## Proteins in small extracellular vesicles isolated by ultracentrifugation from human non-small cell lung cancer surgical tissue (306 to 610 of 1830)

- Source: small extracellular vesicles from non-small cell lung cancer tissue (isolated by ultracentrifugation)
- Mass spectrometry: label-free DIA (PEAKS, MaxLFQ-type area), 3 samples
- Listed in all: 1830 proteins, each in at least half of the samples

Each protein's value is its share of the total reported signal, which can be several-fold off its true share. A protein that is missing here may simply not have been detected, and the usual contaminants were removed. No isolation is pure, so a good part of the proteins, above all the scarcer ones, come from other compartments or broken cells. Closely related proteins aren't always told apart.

| Rank | Gene name | Accession | Share (ppm) | Found in | Annotated in |
| --- | --- | --- | --- | --- | --- |
| 306 | CLTC | A0AAQ5BHN4 | 570 | 3/3 |  |
| 307 | NCLN | Q969V3 | 570 | 3/3 | endoplasmic reticulum |
| 308 | GNAI1 | P63096 | 570 | 3/3 | nucleus and cytoplasm |
| 309 | PTGIS | Q16647 | 560 | 3/3 | endoplasmic reticulum |
| 310 | RAP1A | P62834 | 560 | 3/3 | cell membrane and cytoplasm |
| 311 | AZGP1 | P25311 | 560 | 3/3 | secreted |
| 312 | ITGA8 | P53708 | 560 | 3/3 | membrane and cell membrane |
| 313 | IER3IP1 | Q9Y5U9 | 560 | 3/3 | endoplasmic reticulum |
| 314 | BASP1 | P80723 | 550 | 3/3 | cell membrane and cell projection |
| 315 | MALL | Q13021 | 550 | 3/3 | membrane |
| 316 | RPL10 | A6QRI9 | 550 | 3/3 |  |
| 317 | FABP5 | Q01469 | 550 | 3/3 | cytoplasm and nucleus |
| 318 | CERS2 | Q5SZE1 | 540 | 3/3 |  |
| 319 | MBOAT7 | Q96N66 | 540 | 3/3 | endoplasmic reticulum |
| 320 | PPIA | P62937 | 540 | 3/3 | cytoplasm and secreted |
| 321 | YWHAZ | E7ESK7 | 540 | 3/3 |  |
| 322 | TXN | P10599 | 530 | 3/3 | nucleus and cytoplasm |
| 323 | RPL27A | E9PJD9 | 530 | 3/3 |  |
| 324 | SLC25A3 | F8VVM2 | 520 | 3/3 |  |
| 325 | RPS4X | P62701 | 520 | 3/3 | cytoplasm and nucleus |
| 326 | ARL8B | Q9NVJ2 | 520 | 3/3 | late endosome membrane and lysosome |
| 327 | OSTC | A0A087WUD3 | 520 | 3/3 |  |
| 328 | CD34 | P28906 | 520 | 3/3 | membrane |
| 329 | TMEM165 | D6RD79 | 520 | 3/3 |  |
| 330 | ALDH3B1 | P43353 | 520 | 3/3 | cell membrane |
| 331 | HSD17B11 | Q8NBQ5 | 510 | 3/3 | endoplasmic reticulum and lipid droplet |
| 332 | PDCD6IP | Q8WUM4 | 510 | 3/3 | cytoplasm and cytosol |
| 333 | IGHV4-34 | P06331 | 510 | 3/3 | secreted and cell membrane |
| 334 | C3 | A0A8Q3SI45 | 510 | 3/3 |  |
| 335 | PRKDC | P78527 | 510 | 3/3 | nucleus and nucleolus |
| 336 | RAB33B | Q9H082 | 510 | 2/3 | Golgi and preautophagosomal structure membrane |
| 337 | TMEM119 | Q4V9L6 | 510 | 3/3 | cell membrane and cytoplasm |
| 338 | KDSR | Q06136 | 510 | 3/3 | endoplasmic reticulum |
| 339 | CCT3 | P49368 | 510 | 2/3 | cytoplasm |
| 340 | RER1 | Q5T093 | 500 | 3/3 |  |
| 341 | TMEM14C | Q9P0S9 | 500 | 3/3 | mitochondrion |
| 342 | MGST3 | Q5VV87 | 500 | 3/3 |  |
| 343 | MGST2 | Q99735 | 500 | 3/3 | endoplasmic reticulum and microsome membrane |
| 344 | SRI | P30626 | 500 | 3/3 | cytoplasm and sarcoplasmic reticulum membrane |
| 345 | KDELR2 | P33947 | 500 | 3/3 | endoplasmic reticulum and Golgi |
| 346 | RPS26P11 | Q5JNZ5 | 500 | 3/3 |  |
| 347 | VWF | P04275 | 500 | 3/3 | secreted and extracellular space |
| 348 | CISD2 | Q8N5K1 | 490 | 3/3 | endoplasmic reticulum and mitochondrion |
| 349 | APOA1 | F8W696 | 490 | 3/3 |  |
| 350 | CPM | F8W111 | 490 | 3/3 |  |
| 351 | ZMPSTE24 | O75844 | 490 | 3/3 | endoplasmic reticulum and nucleus |
| 352 | HACD3 | Q9P035 | 490 | 3/3 | endoplasmic reticulum |
| 353 | RPL18 | F8VUA6 | 490 | 3/3 |  |
| 354 | CD163 | C9JHR8 | 490 | 3/3 |  |
| 355 | CYFIP1 | Q7L576 | 490 | 2/3 | cytoplasm and perinuclear region |
| 356 | RAC3 | P60763 | 490 | 2/3 | cytoplasm and endomembrane system |
| 357 | TSPO | B1AH87 | 490 | 3/3 |  |
| 358 | MCFD2 | Q8NI22 | 490 | 3/3 | endoplasmic reticulum and Golgi |
| 359 | H3-3A | P84243 | 480 | 3/3 | nucleus and chromosome |
| 360 | EPB41L2 | E9PK52 | 480 | 3/3 |  |
| 361 | GGT5 | P36269 | 480 | 3/3 | membrane |
| 362 | ADH1A | P07327 | 480 | 3/3 | cytoplasm |
| 363 | FLNA | P21333 | 480 | 3/3 | cytoplasm and cell cortex |
| 364 | A1BG | P04217 | 480 | 3/3 | secreted |
| 365 | AGPAT2 | O15120 | 480 | 3/3 | endoplasmic reticulum |
| 366 | LGALS3 | P17931 | 480 | 3/3 | cytoplasm and nucleus |
| 367 | EMILIN1 | Q9Y6C2 | 480 | 3/3 | secreted and extracellular space |
| 368 | HSPA8 | P11142 | 470 | 3/3 | cytoplasm and melanosome |
| 369 | SEC31B | Q9NQW1 | 470 | 3/3 | cytoplasm and cytoplasmic vesicle |
| 370 | RAB7A | C9J4V0 | 470 | 3/3 |  |
| 371 | COMT | E7EMS6 | 470 | 3/3 |  |
| 372 | FBLN1 | P23142 | 470 | 3/3 | secreted and extracellular space |
| 373 | FGA | P02671 | 460 | 3/3 | secreted |
| 374 | VCP | C9JUP7 | 460 | 3/3 |  |
| 375 | TLN1 | Q9Y490 | 460 | 3/3 | cell projection and ruffle membrane |
| 376 | EZR | P15311 | 460 | 3/3 | apical cell membrane and cell projection |
| 377 | IGHV4-39 | P01824 | 460 | 3/3 | secreted and cell membrane |
| 378 | ERLIN2 | E5RHW4 | 450 | 3/3 |  |
| 379 | AQP4 | P55087 | 450 | 3/3 | cell membrane and basolateral cell membrane |
| 380 | ITGA2 | P17301 | 450 | 3/3 | membrane |
| 381 | EEF1A1P5 | Q5VTE0 | 450 | 3/3 | cytoplasm |
| 382 | SCCPDH | Q8NBX0 | 450 | 3/3 |  |
| 383 | EEF1A1 | P68104 | 450 | 3/3 | cytoplasm and nucleus |
| 384 | TSPAN15 | O95858 | 450 | 3/3 | cell membrane and late endosome membrane |
| 385 | C8G | P07360 | 440 | 3/3 | secreted and target cell membrane |
| 386 | LGALS3BP | Q08380 | 440 | 3/3 | secreted and extracellular space |
| 387 | STS | A0A590UJY9 | 440 | 3/3 |  |
| 388 | CYBA | A0A8Q3WL20 | 440 | 3/3 |  |
| 389 | SLC3A2 | F5H056 | 440 | 3/3 |  |
| 390 | PLA2G2A | A0A3B3IRX2 | 440 | 3/3 |  |
| 391 | TPP1 | O14773 | 440 | 3/3 | lysosome and melanosome |
| 392 | PLD3 | A0A8V8TPY8 | 440 | 3/3 |  |
| 393 | SNAP23 | H3BM38 | 440 | 3/3 |  |
| 394 | ITGB5 | P18084 | 430 | 3/3 | cell membrane |
| 395 | QSOX1 | O00391 | 430 | 3/3 | Golgi and secreted |
| 396 | NSDHL | Q15738 | 430 | 3/3 | endoplasmic reticulum and lipid droplet |
| 397 | RPS26 | P62854 | 430 | 3/3 | cytoplasm and cytosol |
| 398 | YWHAE | K7EM20 | 430 | 3/3 |  |
| 399 | PRAF2 | A6NP52 | 430 | 3/3 |  |
| 400 | ITPR3 | Q14573 | 430 | 3/3 | endoplasmic reticulum and cytoplasmic vesicle |
| 401 | RPL18A | M0R117 | 430 | 3/3 |  |
| 402 | PFN1 | P07737 | 420 | 2/3 | cytoplasm and cytoskeleton |
| 403 | NPC1 | O15118 | 420 | 3/3 | late endosome membrane and lysosome |
| 404 | RAC2 | P15153 | 420 | 3/3 | cytoplasm |
| 405 | LTF | E7ER44 | 420 | 3/3 |  |
| 406 | MRGPRF | Q96AM1 | 420 | 3/3 | cell membrane |
| 407 | IGKV4-1 | P06312 | 410 | 3/3 | secreted and cell membrane |
| 408 | NCEH1 | F8WE33 | 410 | 3/3 |  |
| 409 | JCHAIN | P01591 | 410 | 3/3 | secreted |
| 410 | FLOT2 | J3QLD9 | 410 | 3/3 |  |
| 411 | HSP90B1 | A0A7P0Z405 | 410 | 3/3 |  |
| 412 | SLC66A3 | H7C493 | 410 | 3/3 |  |
| 413 | CHMP4B | Q9H444 | 410 | 3/3 | cytoplasm and cytosol |
| 414 | TSPAN3 | O60637 | 410 | 3/3 | membrane |
| 415 | TFRC | G3V0E5 | 400 | 3/3 |  |
| 416 | BCAP31 | P51572 | 400 | 3/3 | endoplasmic reticulum |
| 417 | CKAP4 | Q07065 | 400 | 3/3 | endoplasmic reticulum and cell membrane |
| 418 | PSMA5 | P28066 | 400 | 3/3 | cytoplasm and nucleus |
| 419 | AQP1 | P29972 | 400 | 3/3 | cell membrane |
| 420 | RPL10L | Q96L21 | 400 | 2/3 | cytoplasm |
| 421 | SH3PXD2B | A1X283 | 390 | 3/3 | cytoplasm and cell projection |
| 422 | YIF1A | E9PIZ0 | 390 | 3/3 |  |
| 423 | ATP6V0A1 | K7EPG4 | 390 | 3/3 |  |
| 424 | TMX4 | Q9H1E5 | 390 | 3/3 | nucleus and endoplasmic reticulum |
| 425 | TXNDC5 | Q8NBS9 | 390 | 2/3 | endoplasmic reticulum |
| 426 | ENG | A0AAQ5BH38 | 390 | 3/3 |  |
| 427 | PRG2 | P13727 | 390 | 3/3 | secreted and cytoplasmic vesicle |
| 428 | PPIAL4H | A0A075B767 | 390 | 3/3 | cytoplasm |
| 429 | VCL | P18206 | 390 | 3/3 | cell membrane and cell junction |
| 430 | ENPEP | Q07075 | 390 | 3/3 | cell membrane |
| 431 | SLC25A5 | P05141 | 390 | 3/3 | mitochondrion and membrane |
| 432 | YIPF3 | D6RGY8 | 390 | 3/3 |  |
| 433 | STX7 | O15400 | 390 | 3/3 | early endosome membrane |
| 434 | EPX | P11678 | 390 | 3/3 | cytoplasmic granule |
| 435 | S100A14 | Q9HCY8 | 380 | 3/3 | cytoplasm |
| 436 | MAN2A1 | Q16706 | 380 | 3/3 | Golgi |
| 437 | A0A286YES4 | A0A286YES4 | 380 | 3/3 |  |
| 438 | TRAM1 | G3XAN4 | 380 | 3/3 |  |
| 439 | TOR1AIP1 | Q5JTV8 | 380 | 3/3 | nucleus |
| 440 | VDAC1 | P21796 | 380 | 3/3 | mitochondrion and cell membrane |
| 441 | A0A286YEZ7 | A0A286YEZ7 | 380 | 3/3 |  |
| 442 | A0A994J514 | A0A994J514 | 380 | 3/3 |  |
| 443 | ERGIC3 | Q9Y282 | 380 | 3/3 | endoplasmic reticulum and Golgi |
| 444 | STX17 | P56962 | 380 | 3/3 | endoplasmic reticulum and smooth endoplasmic reticulum membrane |
| 445 | ATP6AP1 | A0A0C4DGX8 | 380 | 3/3 |  |
| 446 | ALDH3B2 | P48448 | 380 | 3/3 | lipid droplet |
| 447 | RAB1A | P62820 | 380 | 2/3 | Golgi and endoplasmic reticulum |
| 448 | RPL8 | P62917 | 380 | 3/3 | cytoplasm |
| 449 | MOGS | Q13724 | 380 | 3/3 | endoplasmic reticulum |
| 450 | MOXD1 | Q6UVY6 | 370 | 3/3 | endoplasmic reticulum |
| 451 | CPNE3 | E5RHZ0 | 370 | 3/3 |  |
| 452 | VKORC1 | Q9BQB6 | 370 | 3/3 | endoplasmic reticulum |
| 453 | H0YGG7 | H0YGG7 | 370 | 3/3 |  |
| 454 | PIGR | P01833 | 370 | 3/3 | cell membrane and secreted |
| 455 | PLSCR1 | O15162 | 370 | 3/3 | cell membrane and nucleus |
| 456 | RAB35 | Q15286 | 370 | 3/3 | cell membrane and membrane |
| 457 | VKORC1L1 | Q8N0U8 | 370 | 3/3 | endoplasmic reticulum |
| 458 | SEC11C | B4DI03 | 370 | 3/3 |  |
| 459 | CA4 | K7ENI8 | 360 | 3/3 |  |
| 460 | LAMA4 | Q16363 | 360 | 3/3 | secreted and extracellular space |
| 461 | DMBT1 | Q9UGM3 | 360 | 3/3 | secreted |
| 462 | ERP29 | P30040 | 360 | 3/3 | endoplasmic reticulum and melanosome |
| 463 | SCAMP4 | Q969E2 | 360 | 3/3 | membrane |
| 464 | RPS15A | I3L3P7 | 360 | 3/3 |  |
| 465 | LBR | Q14739 | 360 | 3/3 | nucleus and endoplasmic reticulum |
| 466 | SPCS1 | C9JBL1 | 360 | 3/3 |  |
| 467 | CD14 | P08571 | 360 | 3/3 | cell membrane and secreted |
| 468 | FUT8 | Q9BYC5 | 360 | 3/3 | Golgi |
| 469 | NCCRP1 | Q6ZVX7 | 360 | 3/3 | cytoplasm |
| 470 | PLPP3 | O14495 | 360 | 3/3 | cell membrane and basolateral cell membrane |
| 471 | CLDN7 | F5H496 | 360 | 3/3 |  |
| 472 | HSPA1A | P0DMV8 | 360 | 3/3 | cytoplasm and nucleus |
| 473 | TUBB | P07437 | 360 | 3/3 | cytoplasm and cytoskeleton |
| 474 | HSPA1B | P0DMV9 | 360 | 3/3 | cytoplasm and cytoskeleton |
| 475 | CCT2 | P78371 | 360 | 2/3 | cytoplasm |
| 476 | H3C1 | P68431 | 350 | 3/3 | nucleus and chromosome |
| 477 | LTBP4 | Q8N2S1 | 350 | 3/3 | secreted and extracellular space |
| 478 | SFN | P31947 | 350 | 3/3 | cytoplasm and nucleus |
| 479 | PECAM1 | A0A075B737 | 350 | 3/3 |  |
| 480 | SQOR | H3BNP9 | 350 | 3/3 |  |
| 481 | ITGA6 | P23229 | 350 | 3/3 | cell membrane |
| 482 | EFEMP1 | Q12805 | 350 | 3/3 | secreted and extracellular space |
| 483 | FCN3 | O75636 | 340 | 3/3 | secreted |
| 484 | VDAC2 | A0A0A0MR02 | 340 | 3/3 |  |
| 485 | CFL1 | E9PK25 | 340 | 2/3 |  |
| 486 | AP2S1 | X6R390 | 340 | 3/3 |  |
| 487 | ADPGK | Q9BRR6 | 340 | 3/3 | secreted |
| 488 | MIF | P14174 | 340 | 3/3 | secreted and cytoplasm |
| 489 | ARL8A | A0A087X2J2 | 340 | 3/3 |  |
| 490 | LNPEP | Q9UIQ6 | 340 | 3/3 | cell membrane and secreted |
| 491 | RUSF1 | H3BR29 | 340 | 3/3 |  |
| 492 | GPM6B | Q13491 | 340 | 3/3 | cell membrane |
| 493 | ZNF436-AS1 | Q8NC38 | 340 | 3/3 |  |
| 494 | TMX3 | B4DIE3 | 340 | 3/3 |  |
| 495 | THEM6 | Q8WUY1 | 340 | 3/3 | secreted |
| 496 | ITGAX | H3BN02 | 340 | 3/3 |  |
| 497 | SGCE | A0A2R8Y5Q3 | 340 | 3/3 |  |
| 498 | CYBC1 | J3QKS6 | 340 | 3/3 |  |
| 499 | HPR | P00739 | 340 | 3/3 | secreted |
| 500 | PKP1 | Q13835 | 340 | 3/3 | cell junction and desmosome |
| 501 | FBLN5 | A0A9L9PXD9 | 330 | 3/3 |  |
| 502 | TBXAS1 | P24557 | 330 | 3/3 | endoplasmic reticulum |
| 503 | TMEM207 | Q6UWW9 | 330 | 3/3 | membrane |
| 504 | ATP1B3 | H7C4L9 | 330 | 3/3 |  |
| 505 | ABCA8 | A0A0A0MSU4 | 330 | 3/3 |  |
| 506 | DPM3 | Q9P2X0 | 330 | 3/3 | endoplasmic reticulum |
| 507 | PRPF8 | Q6P2Q9 | 330 | 3/3 | nucleus |
| 508 | GSN | A0A0U1RQL8 | 330 | 3/3 |  |
| 509 | TAGLN2 | P37802 | 330 | 3/3 |  |
| 510 | RPL7A | P62424 | 320 | 3/3 | cytoplasm |
| 511 | ENTPD1 | A0A0U1RR44 | 320 | 3/3 |  |
| 512 | C4BPA | P04003 | 320 | 3/3 | secreted |
| 513 | YIPF4 | Q9BSR8 | 320 | 3/3 | Golgi |
| 514 | PSMB4 | P28070 | 320 | 3/3 | cytoplasm and nucleus |
| 515 | ALDH1A1 | P00352 | 320 | 3/3 | cytoplasm and cytosol |
| 516 | IGKV3-15 | P01624 | 320 | 2/3 | secreted and cell membrane |
| 517 | IGF2R | P11717 | 320 | 3/3 | Golgi and endosome membrane |
| 518 | BST1 | Q10588 | 320 | 3/3 | cell membrane |
| 519 | PSMA3 | P25788 | 320 | 3/3 | cytoplasm and nucleus |
| 520 | CLIC5 | Q9NZA1 | 320 | 3/3 | cytoplasm and cytoskeleton |
| 521 | TPI1 | P60174 | 320 | 3/3 | cytoplasm |
| 522 | HLA-DMB | P28068 | 320 | 3/3 | late endosome membrane and lysosome |
| 523 | CLIC1 | O00299 | 320 | 3/3 | nucleus and cytoplasm |
| 524 | POTEI | P0CG38 | 310 | 2/3 |  |
| 525 | PSMA6 | G3V5Z7 | 310 | 3/3 |  |
| 526 | SPTBN1 | Q01082 | 310 | 3/3 | cytoplasm and cytoskeleton |
| 527 | MAOA | P21397 | 310 | 3/3 | mitochondrion |
| 528 | CD53 | P19397 | 310 | 3/3 | cell membrane and cell junction |
| 529 | GNA13 | Q14344 | 310 | 3/3 | cell membrane and melanosome |
| 530 | RFTN1 | C9JHG2 | 310 | 3/3 |  |
| 531 | ALPL | P05186 | 310 | 3/3 | cell membrane and extracellular vesicle membrane |
| 532 | COX5A | H3BV69 | 310 | 3/3 |  |
| 533 | XRCC5 | P13010 | 310 | 3/3 | nucleus and nucleolus |
| 534 | VAPA | J3QKM9 | 310 | 3/3 |  |
| 535 | EEF1G | P26641 | 310 | 3/3 |  |
| 536 | MYL12B | O14950 | 310 | 3/3 |  |
| 537 | CTNNA1 | P35221 | 300 | 3/3 | cytoplasm and cytoskeleton |
| 538 | PSMA1 | P25786 | 300 | 3/3 | cytoplasm and nucleus |
| 539 | HSD17B4 | A0A2R8YF45 | 300 | 3/3 |  |
| 540 | PEX1 | O43933 | 300 | 3/3 | cytoplasm and cytosol |
| 541 | AP2B1 | P63010 | 300 | 3/3 | cell membrane and membrane |
| 542 | ITGA9 | Q13797 | 300 | 3/3 | membrane |
| 543 | PDGFRB | P09619 | 300 | 3/3 | cell membrane and cytoplasmic vesicle |
| 544 | DHRS7B | J3QKT1 | 300 | 3/3 |  |
| 545 | ELMOD2 | D6RBS5 | 300 | 3/3 |  |
| 546 | PERP | Q96FX8 | 300 | 3/3 | cell junction and desmosome |
| 547 | ICAM3 | P32942 | 300 | 3/3 | membrane |
| 548 | EMC2 | Q15006 | 300 | 3/3 | endoplasmic reticulum |
| 549 | DHCR7 | H0YE57 | 290 | 3/3 |  |
| 550 | M0QYM2 | M0QYM2 | 290 | 3/3 |  |
| 551 | COX4I1 | H3BNI5 | 290 | 3/3 |  |
| 552 | MAOB | P27338 | 290 | 3/3 | mitochondrion |
| 553 | LSS | P48449 | 290 | 3/3 | endoplasmic reticulum |
| 554 | ALOX5 | P09917 | 290 | 3/3 | cytoplasm and nucleus |
| 555 | AHNAK | E9PKR9 | 290 | 3/3 |  |
| 556 | RPS8 | P62241 | 290 | 3/3 | cytoplasm and membrane |
| 557 | APOD | C9JF17 | 290 | 3/3 |  |
| 558 | LMAN2L | Q9H0V9 | 290 | 3/3 | endoplasmic reticulum and Golgi |
| 559 | ITGAM | P11215 | 290 | 3/3 | cell membrane and membrane raft |
| 560 | CLDN18 | P56856 | 290 | 3/3 | cell junction and tight junction |
| 561 | CTNND1 | O60716 | 290 | 3/3 | cell junction and adherens junction |
| 562 | CYP20A1 | Q6UW02 | 290 | 3/3 | membrane |
| 563 | A0AAG2TTP8 | A0AAG2TTP8 | 290 | 3/3 |  |
| 564 | MRC1 | P22897 | 280 | 3/3 | endosome membrane and cell membrane |
| 565 | GOLT1B | F5GXH6 | 280 | 3/3 |  |
| 566 | GSTP1 | P09211 | 280 | 3/3 | cytoplasm and mitochondrion |
| 567 | LEMD2 | Q8NC56 | 280 | 3/3 | nucleus and cytoplasm |
| 568 | SPN | P16150 | 280 | 3/3 | membrane and cell projection |
| 569 | HSPB1 | A0A6Q8PGK1 | 280 | 3/3 |  |
| 570 | LSAMP | H3BLU2 | 280 | 3/3 |  |
| 571 | CAMP | J3KNB4 | 280 | 3/3 |  |
| 572 | REEP5 | E2QRG8 | 280 | 3/3 |  |
| 573 | TM9SF4 | F2Z2L1 | 280 | 3/3 |  |
| 574 | IGHG2 | P01859 | 280 | 3/3 | secreted and cell membrane |
| 575 | MYO1D | O94832 | 280 | 3/3 | cytoplasm and perikaryon |
| 576 | TMEM30A | A0A669KBE6 | 280 | 3/3 |  |
| 577 | DERL1 | E5RGY0 | 280 | 3/3 |  |
| 578 | RPS16 | M0R210 | 280 | 3/3 |  |
| 579 | ITIH2 | Q5T987 | 280 | 3/3 |  |
| 580 | SERPINH1 | E9PIG2 | 280 | 3/3 |  |
| 581 | TMEM258 | F5GWH5 | 270 | 3/3 |  |
| 582 | PEF1 | Q9UBV8 | 270 | 3/3 | cytoplasm and endoplasmic reticulum |
| 583 | V9GY05 | V9GY05 | 270 | 3/3 |  |
| 584 | CAPZB | P47756 | 270 | 3/3 | cytoplasm and cytoskeleton |
| 585 | PSMB1 | P20618 | 270 | 3/3 | cytoplasm and nucleus |
| 586 | MRC2 | E7EME3 | 270 | 3/3 |  |
| 587 | ACTN4 | H7C144 | 270 | 3/3 |  |
| 588 | COL8A1 | P27658 | 270 | 3/3 | secreted and extracellular space |
| 589 | PSEN1 | A0A8V8TQT3 | 270 | 3/3 |  |
| 590 | CAVIN3 | Q969G5 | 270 | 3/3 | cytoplasm and membrane |
| 591 | RPL22 | K7EJT5 | 270 | 3/3 |  |
| 592 | ITGB6 | A0A087WXP3 | 270 | 3/3 |  |
| 593 | HSP90AB3P | Q58FF7 | 270 | 2/3 | cytoplasm |
| 594 | FLOT1 | A0A140T907 | 270 | 3/3 |  |
| 595 | AP2M1 | C9JJ47 | 270 | 3/3 |  |
| 596 | PGRMC2 | O15173 | 260 | 3/3 | membrane and nucleus |
| 597 | PSMB6 | P28072 | 260 | 3/3 | cytoplasm and nucleus |
| 598 | SON | P18583 | 260 | 3/3 | nucleus |
| 599 | SLC35A1 | P78382 | 260 | 3/3 | Golgi |
| 600 | STEAP4 | Q687X5 | 260 | 3/3 | cell membrane and Golgi |
| 601 | PREB | Q9HCU5 | 260 | 3/3 | endoplasmic reticulum and nucleus |
| 602 | SEC61G | P60059 | 260 | 3/3 | endoplasmic reticulum |
| 603 | YIF1B | K7EPQ7 | 260 | 3/3 |  |
| 604 | PI4K2A | Q9BTU6 | 260 | 3/3 | Golgi and membrane raft |
| 605 | RNASE3 | P12724 | 260 | 2/3 | secreted |
| 606 | ATP8A1 | Q9Y2Q0 | 260 | 3/3 | cytoplasmic vesicle and secretory vesicle |
| 607 | TM9SF1 | E9PMQ9 | 260 | 3/3 |  |
| 608 | PLSCR3 | I3L3X5 | 250 | 3/3 |  |
| 609 | E9PSI1 | E9PSI1 | 250 | 3/3 |  |
| 610 | CLDN5 | O00501 | 250 | 3/3 | cell junction and tight junction |